== DNA-directed RNA polymerase III subunit RPC7 (RPC31) in Saccharomyces cerevisiae ==

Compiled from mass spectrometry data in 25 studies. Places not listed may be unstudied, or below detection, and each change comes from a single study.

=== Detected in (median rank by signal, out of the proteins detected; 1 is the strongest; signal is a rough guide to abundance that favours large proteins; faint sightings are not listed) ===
- cultured cells | #2000 of 3700 (23 studies, middle half 1500 to 2400)

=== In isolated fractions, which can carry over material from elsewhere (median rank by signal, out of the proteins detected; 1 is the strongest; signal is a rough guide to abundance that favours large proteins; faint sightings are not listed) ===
- cultured cells, chromatin | #640 of 4000 (1 study)
- cultured cells, 24,000 g pellet | #720 of 3400 (1 study)
- cultured cells, 78,000 g pellet | #680 of 2800 (1 study)
- cultured cells, 12,000 g pellet | #910 of 3600 (1 study)

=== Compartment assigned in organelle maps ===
- nucleus | yeast cells

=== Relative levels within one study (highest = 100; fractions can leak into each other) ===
- fractions of cultured cells: 24,000 g pellet 100, 78,000 g pellet 85, 12,000 g pellet 82, 6,000 g pellet 64, down to cytosol 41

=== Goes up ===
- 2 h recovery vs YPE growth, wild type — Saccharomyces cerevisiae cells — 1.7× (n=3)

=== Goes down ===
- tunicamycin (4 h) vs untreated — wild-type Saccharomyces cerevisiae cells grown in SCD medium — 2.1× (n=4)
- Zeocin vs untreated, in wild-type cells — chromatin fraction of alpha-factor G1-arrested Saccharomyces cerevisiae cells — 2× (n=3)

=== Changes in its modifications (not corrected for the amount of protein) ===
- S189 phosphorylation (P17890): 8 days of starvation vs exponential growth, both untreated — Saccharomyces cerevisiae cells grown in SD medium — 2.6× higher (n=3)